## Mus musculus Cardiolipin synthase (CMP-forming) (Crls1) [Q80ZM8]

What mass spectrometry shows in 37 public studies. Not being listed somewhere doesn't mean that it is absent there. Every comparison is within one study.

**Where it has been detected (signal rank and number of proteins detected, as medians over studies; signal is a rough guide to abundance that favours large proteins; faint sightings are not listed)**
• brown adipose tissue; rank 1700 of 4300 (9 studies, middle half 1700 to 1900)
• liver; rank 3500 of 6500 (9 studies, middle half 3300 to 3800)
• late 1-cell embryo; rank 3300 of 5200 (2 studies, 3100 to 3500)
• MEF cells; rank 3400 of 5100 (1 study)
• small intestine epithelium; rank 3300 of 4900 (1 study)
• late 2-cell embryo; rank 3400 of 5200 (2 studies, 3300 to 3500)
• MIN6 cells; rank 4600 of 8300 (1 study)
• kidney; rank 4300 of 7000 (2 studies, 4100 to 4500)
• hippocampal neurons; rank 4600 of 8000 (1 study)
• embryonic stem cells; rank 4100 of 6200 (2 studies, 2600 to 5500)
• BV-2 cells; rank 5400 of 8100 (1 study)
• hepatoma cells; rank 5700 of 8600 (1 study)
• subcutaneous adipose tissue; rank 6100 of 8700 (1 study)

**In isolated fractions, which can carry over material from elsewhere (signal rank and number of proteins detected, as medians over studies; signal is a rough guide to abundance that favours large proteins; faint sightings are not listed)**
• brown adipocytes, mitochondria; rank 860 of 3200 (1 study)

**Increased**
• activated vs naive [primary B cells from mouse lymph nodes]: quantified only in Activated control (n=3)
• LPS and IL-4 (24 h) vs naive [CD19+ B cells sorted from lymph nodes of adult C57BL/6 mice]: 3.8x (n=3)
• anti-CD40 + IL-4 (40 h) vs naive [B cells purified from lymph nodes of adult C57BL/6 mice]: 5.8x (n=3)
• anti-IgM (40 h) vs naive [B cells purified from lymph nodes of adult C57BL/6 mice]: 3x (n=3)
• anti-IgM + anti-CD40 (40 h) vs naive [B cells purified from lymph nodes of adult C57BL/6 mice]: 2.9x (n=3)
• anti-IgM + anti-CD40 + IL-4 (40 h) vs naive [B cells purified from lymph nodes of adult C57BL/6 mice]: 5.6x (n=3)
• anti-IgM + IL-4 (40 h) vs naive [B cells purified from lymph nodes of adult C57BL/6 mice]: 6x (n=3)
• CD3/CD28 activation for 24 h vs non-stimulated, empty vector [primary CD4+ T cells from mice transduced with an empty vector]: 1.6x (n=4)
• CD3/CD28 activation for 48 h vs non-stimulated, empty vector [primary CD4+ T cells from mice transduced with an empty vector]: 2.7x (n=4)
• CD3/CD28 stimulation for 48 h vs not stimulated, Foxk1 knockout [CD8+ T cells from wild-type mice]: 6.2x (n=4)
• day 3 vs day 0 of reprogramming, wild-type [mouse embryonic fibroblasts and early iPSC colonies during reprogramming with Yamanaka factors]: 2.3x (n=3)
• day 3 vs day 0 of reprogramming, CYLD-deficient [mouse embryonic fibroblasts and early iPSC colonies during reprogramming with Yamanaka factors]: 1.9x (n=3)
• 72 h of epiblast-like cell induction vs untreated [mouse embryonic stem cells (E14TG2a) differentiated towards epiblast-like cells]: 2.5x (n=4)
• 4 weeks vs 1 week of age [kidney of C57BL/6J mice]: 1.6x (n=10)
• IMT vs vehicle, both on a chow diet [liver tissue of adult male C57BL/6N mice on a chow diet]: 2.4x (n=3)
• IMT vs vehicle, both on a high-fat diet [liver tissue of adult male C57BL/6N mice on a high-fat diet]: 2.7x (n=3)
• IMT vs vehicle, both on a chow diet [ultrapure mitochondria isolated from liver of adult male C57BL/6N mice on a chow diet]: 3.1x (n=3)
• IMT vs vehicle, both on a high-fat diet [ultrapure mitochondria isolated from liver of adult male C57BL/6N mice on a high-fat diet]: 2.8x (n=3)
• liver-specific Lonp1 knockout vs wild type [liver of mice]: 4.6x (n=3)
• cold (5 °C) vs thermoneutral (30 °C), 3 weeks [subcutaneous white adipose tissue of male C57BL/6J mice]: 7.6x (n=5)

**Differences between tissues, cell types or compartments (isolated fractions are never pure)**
• lung vs liver [Mus musculus membranes]: 7.2x lower (n=3)